TBCC domain-containing protein 1 (Os02g0194800), Oryza sativa

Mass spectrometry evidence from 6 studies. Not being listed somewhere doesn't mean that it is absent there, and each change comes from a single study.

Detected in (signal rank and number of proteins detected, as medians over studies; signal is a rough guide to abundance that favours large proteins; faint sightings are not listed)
- seedling [no. 1200 of 4200 (1 study)]
- seed [no. 2000 of 6000 (1 study)]
- leaf [no. 2600 of 7700 (4 studies, 1400 to 3500)]
- shoot (Oryza sativa with Rhizoctonia solani) [no. 2900 of 4300 (1 study)]
- shoot [no. 3000 of 4300 (1 study)]

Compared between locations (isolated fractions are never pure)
- Oryza sativa | seed vs leaf | 1.6-fold lower (n=3)